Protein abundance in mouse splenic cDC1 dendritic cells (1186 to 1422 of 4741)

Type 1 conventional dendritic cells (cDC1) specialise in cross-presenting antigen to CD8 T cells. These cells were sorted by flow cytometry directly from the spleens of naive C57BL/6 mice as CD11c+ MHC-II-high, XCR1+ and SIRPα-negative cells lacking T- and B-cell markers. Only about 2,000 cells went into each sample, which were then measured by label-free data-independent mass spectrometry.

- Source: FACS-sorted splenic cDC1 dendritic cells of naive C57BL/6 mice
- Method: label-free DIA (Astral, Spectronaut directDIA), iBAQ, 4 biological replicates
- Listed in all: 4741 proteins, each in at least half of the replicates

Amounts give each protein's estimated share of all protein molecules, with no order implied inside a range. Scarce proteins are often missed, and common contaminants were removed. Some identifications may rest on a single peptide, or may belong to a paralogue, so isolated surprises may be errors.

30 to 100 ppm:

| symbol | accession | name |
| --- | --- | --- |
| Aars1 | Q8BGQ7 | Alanine--tRNA ligase, cytoplasmic |
| Abcf1 | Q6P542 | ATP-binding cassette sub-family F member 1 |
| Abhd12 | Q99LR1 | Lysophosphatidylserine lipase ABHD12 |
| Acad9 | Q8JZN5 | Complex I assembly factor ACAD9, mitochondrial |
| Aco1 | P28271 | Cytoplasmic aconitate hydratase |
| Acot9 | Q9R0X4 | Acyl-coenzyme A thioesterase 9, mitochondrial |
| Acox3 | Q9EPL9 | Peroxisomal acyl-coenzyme A oxidase 3 |
| Adprh | P54923 | ADP-ribosylhydrolase ARH1 |
| Agpat3 | Q9D517 | 1-acyl-sn-glycerol-3-phosphate acyltransferase gamma |
| Ahcyl2 | Q68FL4 | Putative adenosylhomocysteinase 3 |
| Aldh16a1 | Q571I9 | Aldehyde dehydrogenase family 16 member A1 |
| Aldh3a2 | P47740 | Aldehyde dehydrogenase family 3 member A2 |
| Alox5ap | P30355 | Arachidonate 5-lipoxygenase-activating protein |
| Ankrd13a | Q80UP5 | Ankyrin repeat domain-containing protein 13A |
| Anxa3 | O35639 | Annexin A3 |
| Ap2m1 | P84091 | AP-2 complex subunit mu |
| Ap3b1 | Q9Z1T1 | AP-3 complex subunit beta-1 |
| Ap3s1 | Q9DCR2 | AP-3 complex subunit sigma-1 |
| Apip | Q9WVQ5 | Methylthioribulose-1-phosphate dehydratase |
| Arhgap25 | Q8BYW1 | Rho GTPase-activating protein 25 |
| Arl1 | P61211 | ADP-ribosylation factor-like protein 1 |
| Arrb1 | Q8BWG8 | Beta-arrestin-1 |
| Atp1a1 | Q8VDN2 | Sodium/potassium-transporting ATPase subunit alpha-1 |
| Atp5f1e | P56382 | ATP synthase F(1) complex subunit epsilon, mitochondrial |
| Atp6v0d1 | P51863 | V-type proton ATPase subunit d 1 |
| Brk1 | Q91VR8 | Protein BRICK1 |
| Ca1 | P13634 | Carbonic anhydrase 1 |
| Cab39 | Q06138 | Calcium-binding protein 39 |
| Calhm2 | Q8VEC4 | Calcium homeostasis modulator protein 2 |
| Casp1 | P29452 | Caspase-1 |
| Casp8 | O89110 | Caspase-8 |
| Cast | P51125 | Calpastatin |
| Cd48 | P18181 | CD48 antigen |
| Cd79a | P11911 | B-cell antigen receptor complex-associated protein alpha chain |
| Cdipt | Q8VDP6 | CDP-diacylglycerol--inositol 3-phosphatidyltransferase |
| Cdv3 | Q4VAA2 | Protein CDV3 |
| Cenpv | Q9CXS4 | Centromere protein V |
| Cfdp1 | O88271 | Craniofacial development protein 1 |
| Chchd3 | Q9CRB9 | MICOS complex subunit Mic19 |
| Chmp3 | Q9CQ10 | Charged multivesicular body protein 3 |
| Chmp5 | Q9D7S9 | Charged multivesicular body protein 5 |
| Clns1a | Q61189 | Methylosome subunit pICln |
| Clta | O08585 | Clathrin light chain A |
| Csnk2b | P67871 | Casein kinase II subunit beta |
| Cstb | Q62426 | Cystatin-B |
| Ctbp1 | O88712 | C-terminal-binding protein 1 |
| Ctsg | P28293 | Cathepsin G |
| Cwc15 | Q9JHS9 | Spliceosome-associated protein CWC15 homolog |
| Dad1 | P61804 | Dolichyl-diphosphooligosaccharide--protein glycosyltransferase subunit DAD1 |
| Dbt | P53395 | Lipoamide acyltransferase component of branched-chain alpha-keto acid dehydrogenase complex, mitochondrial |
| Ddx42 | Q810A7 | ATP-dependent RNA helicase DDX42 |
| Decr1 | Q9CQ62 | 2,4-dienoyl-CoA reductase [(3E)-enoyl-CoA-producing], mitochondrial |
| Dpm1 | O70152 | Dolichol-phosphate mannosyltransferase subunit 1 |
| Dynlrb1 | P62627 | Dynein light chain roadblock-type 1 |
| Ebna1bp2 | Q9D903 | Probable rRNA-processing protein EBP2 |
| Ebp | P70245 | 3-beta-hydroxysteroid-Delta(8),Delta(7)-isomerase |
| Ehd4 | Q9EQP2 | EH domain-containing protein 4 |
| Eif4e | P63073 | Eukaryotic translation initiation factor 4E |
| Eif4g1 | Q6NZJ6 | Eukaryotic translation initiation factor 4 gamma 1 |
| Emc7 | Q9EP72 | Endoplasmic reticulum membrane protein complex subunit 7 |
| Epb41l2 | O70318 | Band 4.1-like protein 2 |
| Exosc6 | Q8BTW3 | Exosome complex component MTR3 |
| Fam32a | Q9CR80 | Protein FAM32A |
| Fdxr | Q61578 | NADPH:adrenodoxin oxidoreductase, mitochondrial |
| Fkbp11 | Q9D1M7 | Peptidyl-prolyl cis-trans isomerase FKBP11 |
| Fuca1 | Q99LJ1 | Tissue alpha-L-fucosidase |
| G3bp2 | P97379 | Ras GTPase-activating protein-binding protein 2 |
| Gars1 | Q9CZD3 | Glycine--tRNA ligase |
| Gart | Q64737 | Trifunctional purine biosynthetic protein adenosine-3 |
| Gatd1 | Q8BFQ8 | Glutamine amidotransferase-like class 1 domain-containing protein 1 |
| Gatm | Q9D964 | Glycine amidinotransferase, mitochondrial |
| Gdi1 | P50396 | Rab GDP dissociation inhibitor alpha |
| Glg1 | Q61543 | Golgi apparatus protein 1 |
| Gls | D3Z7P3 | Glutaminase kidney isoform, mitochondrial |
| Gmppb | Q8BTZ7 | Mannose-1-phosphate guanylyltransferase catalytic subunit beta |
| Gmpr2 | Q99L27 | GMP reductase 2 |
| Gnb1 | P62874 | Guanine nucleotide-binding protein G(I)/G(S)/G(T) subunit beta-1 |
| Gnpda1 | O88958 | Glucosamine-6-phosphate deaminase 1 |
| Grk2 | Q99MK8 | Beta-adrenergic receptor kinase 1 |
| Gsdmd | Q9D8T2 | Gasdermin-D |
| Gstm1 | P10649 | Glutathione S-transferase Mu 1 |
| Gtf2f2 | Q8R0A0 | General transcription factor IIF subunit 2 |
| Hadh | Q61425 | Hydroxyacyl-coenzyme A dehydrogenase, mitochondrial |
| Hdgfl2 | Q3UMU9 | Hepatoma-derived growth factor-related protein 2 |
| Hebp1 | Q9R257 | Heme-binding protein 1 |
| Hk1 | P17710 | Hexokinase-1 |
| Hmgn5 | Q9JL35 | High mobility group nucleosome-binding domain-containing protein 5 |
| Hnrnpll | Q921F4 | Heterogeneous nuclear ribonucleoprotein L-like |
| Hp | Q61646 | Haptoglobin |
| Hspa1b | P17879 | Heat shock 70 kDa protein 1B |
| Iars1 | Q8BU30 | Isoleucine--tRNA ligase, cytoplasmic |
| Idh3b | Q91VA7 | Q91Isocitrate dehydrogenase |
| IGHG3 | A0A4E9FT70 | A0A4E9IgG3 |
| Ik | Q9Z1M8 | Protein Red |
| Ipo5 | Q8BKC5 | Importin-5 |
| Isg15 | Q64339 | Ubiquitin-like protein ISG15 |
| Ist1 | Q9CX00 | IST1 homolog |
| Itgb1 | P09055 | Integrin beta-1 |
| Itpa | Q9D892 | Inosine triphosphate pyrophosphatase |
| Kif5b | Q61768 | Kinesin-1 heavy chain |
| Kynu | Q9CXF0 | Kynureninase |
| Lamp2 | P17047 | Lysosome-associated membrane glycoprotein 2 |
| Lcp2 | Q60787 | Lymphocyte cytosolic protein 2 |
| Lrrc47 | Q505F5 | Leucine-rich repeat-containing protein 47 |
| Lrrfip1 | Q3UZ39 | Leucine-rich repeat flightless-interacting protein 1 |
| M6pr | P24668 | Cation-dependent mannose-6-phosphate receptor |
| Mapk3 | Q63844 | Mitogen-activated protein kinase 3 |
| Mars1 | Q68FL6 | Methionine--tRNA ligase, cytoplasmic |
| Mndal | D0QMC3 | Myeloid cell nuclear differentiation antigen-like protein |
| Mrpl12 | Q9DB15 | Large ribosomal subunit protein bL12m |
| Mtarc2 | Q922Q1 | Mitochondrial amidoxime reducing component 2 |
| Mthfd1l | Q3V3R1 | Monofunctional C1-tetrahydrofolate synthase, mitochondrial |
| Mthfd2 | P18155 | Bifunctional methylenetetrahydrofolate dehydrogenase/cyclohydrolase, mitochondrial |
| Mtrex | Q9CZU3 | Exosome RNA helicase MTR4 |
| Mycbp | Q9EQS3 | c-Myc-binding protein |
| Myo1f | P70248 | Unconventional myosin-If |
| Nagk | Q9QZ08 | N-acetyl-D-glucosamine kinase |
| Nasp | Q99MD9 | Nuclear autoantigenic sperm protein |
| Nccrp1 | G3X9C2 | F-box only protein 50 |
| Ndufa4 | Q62425 | Cytochrome c oxidase subunit NDUFA4 |
| Ndufa9 | Q9DC69 | NADH dehydrogenase [ubiquinone] 1 alpha subcomplex subunit 9, mitochondrial |
| Ndufb5 | Q9CQH3 | NADH dehydrogenase [ubiquinone] 1 beta subcomplex subunit 5, mitochondrial |
| Ndufs4 | Q9CXZ1 | NADH dehydrogenase [ubiquinone] iron-sulfur protein 4, mitochondrial |
| Ndufs6 | P52503 | NADH dehydrogenase [ubiquinone] iron-sulfur protein 6, mitochondrial |
| Ndufs8 | Q8K3J1 | NADH dehydrogenase [ubiquinone] iron-sulfur protein 8, mitochondrial |
| Ndufv1 | Q91YT0 | NADH dehydrogenase [ubiquinone] flavoprotein 1, mitochondrial |
| Nedd4 | P46935 | E3 ubiquitin-protein ligase NEDD4 |
| Nnt | Q61941 | NAD(P) transhydrogenase, mitochondrial |
| Npepl1 | Q6NSR8 | Probable aminopeptidase NPEPL1 |
| Npepps | Q11011 | Puromycin-sensitive aminopeptidase |
| Nucb1 | Q02819 | Nucleobindin-1 |
| Nucb2 | P81117 | Nucleobindin-2 |
| Nup62 | Q63850 | Nuclear pore glycoprotein p62 |
| Nup93 | Q8BJ71 | Nuclear pore complex protein Nup93 |
| Ociad1 | Q9CRD0 | OCIA domain-containing protein 1 |
| Ostc | Q78XF5 | Oligosaccharyltransferase complex subunit OSTC |
| Oxsr1 | Q6P9R2 | Serine/threonine-protein kinase OSR1 |
| P01634 | P01634 | Ig kappa chain V-V region MOPC 21 |
| Pacsin2 | Q9WVE8 | Protein kinase C and casein kinase substrate in neurons protein 2 |
| Pdlim5 | Q8CI51 | PDZ and LIM domain protein 5 |
| Pf4 | Q9Z126 | Platelet factor 4 |
| Pfkl | P12382 | ATP-dependent 6-phosphofructokinase, liver type |
| Pgp | Q8CHP8 | Glycerol-3-phosphate phosphatase |
| Pik3r1 | P26450 | Phosphatidylinositol 3-kinase regulatory subunit alpha |
| Pml | Q60953 | Protein PML |
| Pmpcb | Q9CXT8 | Mitochondrial-processing peptidase subunit beta |
| Pnkp | Q9JLV6 | Bifunctional polynucleotide phosphatase/kinase |
| Ppa2 | Q91VM9 | Inorganic pyrophosphatase 2, mitochondrial |
| Ppie | Q9QZH3 | Peptidyl-prolyl cis-trans isomerase E |
| Ppih | Q9D868 | Peptidyl-prolyl cis-trans isomerase H |
| Ppil1 | Q9D0W5 | Peptidyl-prolyl cis-trans isomerase-like 1 |
| Ppp1r2 | Q9DCL8 | Protein phosphatase inhibitor 2 |
| Prkacb | P68181 | cAMP-dependent protein kinase catalytic subunit beta |
| Prkcb | P68404 | Protein kinase C beta type |
| Prkcd | P28867 | Protein kinase C delta type |
| Prpf31 | Q8CCF0 | U4/U6 small nuclear ribonucleoprotein Prp31 |
| Prpf38a | Q4FK66 | Pre-mRNA-splicing factor 38A |
| Prpf38b | Q80SY5 | Pre-mRNA-splicing factor 38B |
| Psat1 | Q99K85 | Phosphoserine aminotransferase |
| Psmd4 | O35226 | 26S proteasome non-ATPase regulatory subunit 4 |
| Psmd5 | Q8BJY1 | 26S proteasome non-ATPase regulatory subunit 5 |
| Ptpn1 | P35821 | Tyrosine-protein phosphatase non-receptor type 1 |
| Ptrh2 | Q8R2Y8 | Peptidyl-tRNA hydrolase 2, mitochondrial |
| Pycr3 | Q9DCC4 | Pyrroline-5-carboxylate reductase 3 |
| Pym1 | Q8CHP5 | Partner of Y14 and mago |
| Q3TQI7 | Q3TQI7 | Splicing factor C9orf78 homolog |
| Qars1 | Q8BML9 | Glutamine--tRNA ligase |
| Rab35 | Q6PHN9 | Ras-related protein Rab-35 |
| Rab3d | P35276 | Ras-related protein Rab-3D |
| Rab5b | P61021 | Ras-related protein Rab-5B |
| Rangap1 | P46061 | Ran GTPase-activating protein 1 |
| Rbx1 | P62878 | E3 ubiquitin-protein ligase RBX1 |
| Rcn2 | Q8BP92 | Reticulocalbin-2 |
| Rpl7l1 | Q9D8M4 | Large ribosomal subunit protein uL30-like 1 |
| Rps6ka3 | P18654 | Ribosomal protein S6 kinase alpha-3 |
| Rrs1 | Q9CYH6 | Ribosome biogenesis regulatory protein homolog |
| RtcA | Q9D7H3 | RNA 3'-terminal phosphate cyclase |
| S100a13 | P97352 | Protein S100-A13 |
| Safb2 | Q80YR5 | Scaffold attachment factor B2 |
| Sar1a | P36536 | Small COPII coat GTPase SAR1A |
| Sec23b | Q9D662 | Protein transport protein Sec23B |
| Sec24c | G3X972 | G3Sec24 related gene family, member C (S. cerevisiae) |
| Serpinb6 | Q60854 | Serpin B6 |
| Sfn | O70456 | 14-3-3 protein sigma |
| Sgpl1 | Q8R0X7 | Sphingosine-1-phosphate lyase 1 |
| Sh3glb1 | Q9JK48 | Endophilin-B1 |
| Slc25a20 | Q9Z2Z6 | Mitochondrial carnitine/acylcarnitine carrier protein |
| Slc25a24 | Q8BMD8 | Mitochondrial adenyl nucleotide antiporter SLC25A24 |
| Smarce1 | O54941 | SWI/SNF-related matrix-associated actin-dependent regulator of chromatin subfamily E member 1 |
| Smchd1 | Q6P5D8 | Structural maintenance of chromosomes flexible hinge domain-containing protein 1 |
| Smndc1 | Q8BGT7 | Survival of motor neuron-related-splicing factor 30 |
| Snx1 | Q9WV80 | Sorting nexin-1 |
| Snx12 | O70493 | Sorting nexin-12 |
| Spcs1 | Q9D958 | Signal peptidase complex subunit 1 |
| Sptan1 | P16546 | Spectrin alpha chain, non-erythrocytic 1 |
| Sptbn1 | Q62261 | Spectrin beta chain, non-erythrocytic 1 |
| Sqstm1 | Q64337 | Sequestosome-1 |
| Srp68 | Q8BMA6 | Signal recognition particle subunit SRP68 |
| Srp72 | F8VQC1 | F8Signal recognition particle subunit SRP72 |
| Srp9 | P49962 | Signal recognition particle 9 kDa protein |
| Srsf9 | Q9D0B0 | Serine/arginine-rich splicing factor 9 |
| Ssu72 | Q9CY97 | RNA polymerase II subunit A C-terminal domain phosphatase SSU72 |
| Stat3 | P42227 | Signal transducer and activator of transcription 3 |
| Stk4 | Q9JI11 | Serine/threonine-protein kinase 4 |
| Stom | P54116 | Stomatin |
| Stoml2 | Q99JB2 | Stomatin-like protein 2, mitochondrial |
| Stt3a | P46978 | Dolichyl-diphosphooligosaccharide--protein glycosyltransferase subunit STT3A |
| Stxbp2 | Q64324 | Syntaxin-binding protein 2 |
| Supt5h | O55201 | Transcription elongation factor SPT5 |
| Swap70 | Q6A028 | Switch-associated protein 70 |
| Tars1 | Q9D0R2 | Threonine--tRNA ligase 1, cytoplasmic |
| Tbcb | Q9D1E6 | Tubulin-folding cofactor B |
| Tcof1 | O08784 | Treacle protein |
| Themis2 | Q91YX0 | Protein THEMIS2 |
| Timm50 | Q9D880 | Mitochondrial import inner membrane translocase subunit TIM50 |
| Tiprl | Q8BH58 | TIP41-like protein |
| Trmt112 | Q9DCG9 | Multifunctional methyltransferase subunit TRM112-like protein |
| Ttr | P07309 | Transthyretin |
| Tuba3a | P05214 | Tubulin alpha-3 chain |
| Tubb6 | Q922F4 | Tubulin beta-6 chain |
| U2af1l4 | Q8BGJ9 | Splicing factor U2AF 26 kDa subunit |
| Uba3 | Q8C878 | NEDD8-activating enzyme E1 catalytic subunit |
| Ube2z | Q3UE37 | Ubiquitin-conjugating enzyme E2 Z |
| Ubl5 | Q9EPV8 | Ubiquitin-like protein 5 |
| Ublcp1 | Q8BGR9 | Ubiquitin-like domain-containing CTD phosphatase 1 |
| Ubxn1 | Q922Y1 | UBX domain-containing protein 1 |
| Ufd1 | P70362 | Ubiquitin recognition factor in ER-associated degradation protein 1 |
| Uso1 | Q9Z1Z0 | General vesicular transport factor p115 |
| Vamp3 | P63024 | Vesicle-associated membrane protein 3 |
| Vamp8 | O70404 | Vesicle-associated membrane protein 8 |
| Vav1 | P27870 | Proto-oncogene vav |
| Wars1 | P32921 | Tryptophan--tRNA ligase, cytoplasmic |
| Wdr5 | P61965 | WD repeat-containing protein 5 |
| Xrn2 | Q9DBR1 | 5'-3' exoribonuclease 2 |
| Yy1 | Q00899 | Transcriptional repressor protein YY1 |
| Znf22 | Q9ERU3 | Zinc finger protein 22 |
| Znf593 | Q9DB42 | Zinc finger protein 593 |